== Human platelet proteome after the multikinase degrader TL12-186 versus vehicle ==

Human platelet-rich plasma was incubated for 20 hours at 30 °C with 3 µM TL12-186 or with DMSO, and the washed platelets were analysed. TL12-186 links a promiscuous kinase inhibitor to a cereblon ligand, so it can direct many kinases to proteasomal degradation. It was used here as a broad tyrosine kinase degrader for comparison with BTK-selective compounds.

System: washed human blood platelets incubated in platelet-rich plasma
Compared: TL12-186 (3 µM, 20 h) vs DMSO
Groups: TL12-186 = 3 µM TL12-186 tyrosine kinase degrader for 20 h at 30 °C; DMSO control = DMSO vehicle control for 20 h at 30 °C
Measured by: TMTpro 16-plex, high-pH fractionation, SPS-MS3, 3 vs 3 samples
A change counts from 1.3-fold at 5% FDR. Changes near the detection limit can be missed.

Of 4113 proteins compared, 12 were higher and 14 lower in “TL12-186” than in “DMSO control”.

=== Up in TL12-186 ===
Gene	Protein name	Fold	Consistent replicates	q
ERO1B	ERO1-like protein beta	3.1-fold	3/3	0.02
HABP4	Intracellular hyaluronan-binding protein 4	2.1-fold	3/3	0.05
SCO1	Protein SCO1 homolog, mitochondrial	2-fold	3/3	0.008
EMC10	ER membrane protein complex subunit 10	1.6-fold	3/3	0.02
PACS2	Phosphofurin acidic cluster sorting protein 2	1.6-fold	3/3	0.006
TES	Testin	1.6-fold	3/3	0.03
GCSAML	Germinal center-associated signaling and motility-like protein	1.6-fold	3/3	0.008
PHACTR2	Phosphatase and actin regulator	1.5-fold	3/3	0.01
GALM	Galactose mutarotase	1.5-fold	3/3	0.01
RBCK1	RanBP-type and C3HC4-type zinc finger-containing protein 1	1.4-fold	3/3	0.007
CMTM3	CKLF-like MARVEL transmembrane domain containing 3, isoform CRA_a	1.4-fold	3/3	0.03
PAG1	Phosphoprotein associated with glycosphingolipid-enriched microdomains 1	1.4-fold	3/3	0.02

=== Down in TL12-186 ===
Symbol	Protein	Fold	Consistent replicates	q
BTK	Tyrosine-protein kinase BTK	15-fold	3/3	5e-09
PTK2	Focal adhesion kinase 1	4.7-fold	3/3	2e-07
PTK2B	Protein-tyrosine kinase 2-beta	4.6-fold	3/3	2e-07
FER	Tyrosine-protein kinase Fer	4.4-fold	3/3	5e-06
TNK2	Non-specific protein-tyrosine kinase	2-fold	3/3	0.007
FES	Tyrosine-protein kinase Fes/Fps	1.9-fold	3/3	0.0004
AAK1	AP2-associated protein kinase 1	1.9-fold	3/3	0.009
PCSK5	Proprotein convertase subtilisin/kexin type 5	1.6-fold	3/3	0.03
BMP2K	BMP-2-inducible protein kinase	1.6-fold	3/3	0.008
UMAD1	UBAP1-MVB12-associated (UMA)-domain containing protein 1	1.5-fold	3/3	0.009
B2RA52	cDNA, FLJ94700, highly similar to Homo sapiens interleukin-1 receptor-associated kinase 3 (IRAK3), mRNA	1.4-fold	3/3	0.02
ULK3	Serine/threonine-protein kinase ULK3	1.4-fold	3/3	0.02
SRC	Proto-oncogene tyrosine-protein kinase Src	1.3-fold	3/3	0.005
BANF1	Barrier to autointegration factor 1, isoform CRA_a	1.3-fold	3/3	0.02

The decreased proteins are mostly kinases. They include BTK, focal adhesion kinase, PYK2 (PTK2B), FER, FES, ACK1 (TNK2), SRC, AAK1, BMP2K and ULK3, which reflects the broad binding of the kinase ligand in TL12-186. The increases are modest and share no obvious theme.